Title: D-lactate dehydrogenase [cytochrome] 1, mitochondrial (DLD1), Saccharomyces cerevisiae

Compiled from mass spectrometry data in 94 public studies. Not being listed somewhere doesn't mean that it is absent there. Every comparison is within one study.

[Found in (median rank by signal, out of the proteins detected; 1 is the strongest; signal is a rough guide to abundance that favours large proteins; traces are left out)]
  meiotic cells | rank 260 of 2600 (1 study)
  colonies | rank 420 of 2500 (1 study)
  cultured cells | rank 870 of 3100 (76 studies, middle half 490 to 1100)
  yeast bread (Triticum aestivum with Saccharomyces cerevisiae) | rank 650 of 1400 (1 study)

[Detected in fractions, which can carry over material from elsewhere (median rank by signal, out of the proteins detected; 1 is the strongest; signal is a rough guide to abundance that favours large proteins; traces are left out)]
  cultured cells, mitochondria | rank 39 of 2600 (7 studies, 26 to 200)
  cultured cells, vacuolar membrane | rank 280 of 2600 (1 study)
  cultured cells, 3,000 g pellet | rank 360 of 3900 (1 study)
  cultured cells, carbonate-washed membranes | rank 320 of 2900 (1 study)
  cultured cells, 1,000 g pellet | rank 420 of 3900 (1 study)
  cultured cells, vacuoles | rank 340 of 2100 (1 study)
  cultured cells, insoluble fraction | rank 480 of 3000 (2 studies, 410 to 560)
  cultured cells, ER membranes, Elo3 immunoisolation | rank 520 of 2100 (1 study)
  cultured cells, nucleus | rank 670 of 3400 (2 studies, 400 to 940)
  cultured cells, crude membranes | rank 680 of 3500 (1 study)
  cultured cells, ER membranes, Rtn1 immunoisolation | rank 600 of 2300 (1 study)
  cultured cells, 6,000 g pellet | rank 940 of 4000 (1 study)
  cultured cells, chromatin | rank 1200 of 4600 (1 study)

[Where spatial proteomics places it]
  mitochondrion | yeast cells

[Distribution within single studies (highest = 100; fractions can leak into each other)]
  fractions of cultured cells: carbonate-washed membranes 100, ER membranes, Rtn1 immunoisolation 93, crude membranes 50, whole 37
  fractions of cultured cells: 3,000 g pellet 100, 1,000 g pellet 64, 6,000 g pellet 26, 12,000 g pellet 1

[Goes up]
  Saccharomyces cerevisiae cells | stationary phase vs logarithmic phase, both in YPD medium | 8-fold (n=2)
  wild-type Saccharomyces cerevisiae cells grown in SCD medium | tunicamycin (4 h) vs untreated | 2.1-fold (n=4)
  wild-type Saccharomyces cerevisiae cells grown in SCD medium | tunicamycin (4 h) vs untreated, in rpn4 deletion cells | 1.6-fold (n=4)
  diploid wine yeast Saccharomyces cerevisiae cultures grown in the glycerol evolution medium (glycerol, phenylalanine, threonine) | glycerol-evolved clones vs parental strain, grown in the glycerol evolution medium | 2.3-fold (n=3)
  Saccharomyces cerevisiae cells | 37 °C for 60 min vs 25 °C, wild type | 53-fold (n=2)
  whole-cell homogenate of Saccharomyces cerevisiae (strain SSY122) cells grown in SCD medium | 2 ug/ml tunicamycin (3 h) vs untreated | 2.1-fold (n=3)
  Saccharomyces cerevisiae cells | ethanol vs glucose as carbon source, wild type | 8.6-fold (n=4)
  whole cells of Saccharomyces cerevisiae strain BY4741 | oleate vs glucose as carbon source | 2.3-fold (n=4)

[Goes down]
  insoluble pellet fraction of Saccharomyces cerevisiae cultures | 42 °C for 30 min vs 25 °C | 5.5-fold (n=3)
  Saccharomyces cerevisiae chemostat cultures at dilution rate 0.2 per hour | nitrogen limitation (C/N 30) vs carbon limitation | 1.8-fold (n=2)
  Saccharomyces cerevisiae chemostat cultures at dilution rate 0.2 per hour | nitrogen limitation (C/N 50) vs carbon limitation | 1.8-fold (n=2)
  BY4741 yeast cells | NatB catalytic subunit (naa20) knockout vs wild type, both in synthetic complete medium at 30 °C | 1.7-fold (n=4)
  Saccharomyces cerevisiae bioethanol strain Ethanol Red grown in anaerobic glucose-limited chemostats | 12 °C vs 30 °C | 6.4-fold (n=3)
  Saccharomyces cerevisiae cells grown in synthetic complete glucose medium | ups1Δ vs wild type | 1.9-fold (n=4)
  Saccharomyces cerevisiae cells | 42 °C for 60 min vs 25 °C, Hsf1-depleted Msn2/4-deleted cells | 3.2-fold (n=3)
  Saccharomyces cerevisiae cells | 37 °C for 60 min vs 25 °C, Hsf1-depleted Msn2/4-deleted cells | 3-fold (n=3)
  Saccharomyces cerevisiae cells | Hsf1 depletion with Msn2/Msn4 deletion vs wild type, at 37 °C for 60 min | 2.1-fold (n=3)
  Saccharomyces cerevisiae cells | 2 h recovery vs YPE growth, wild type | 1.7-fold (n=3)
  exponentially growing Saccharomyces cerevisiae W303 cells in YEPD medium at 25 °C | ubc4 deletion vs wild type | 1.3-fold (n=3)
  mitochondria isolated from Saccharomyces cerevisiae YPH499 cells | 37 °C vs 23 °C in wild type | 2.3-fold (n=4)

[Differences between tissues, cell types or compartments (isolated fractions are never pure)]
  Saccharomyces cerevisiae cells expressing Elo3 bait grown in SCD complete medium | Elo3-isolated ER membranes vs whole cell lysate | 3.2-fold higher (n=3)
  Saccharomyces cerevisiae cells expressing Rtn1 bait grown in SCD complete medium | Rtn1-isolated ER membranes vs whole cell lysate | 3.1-fold higher (n=3)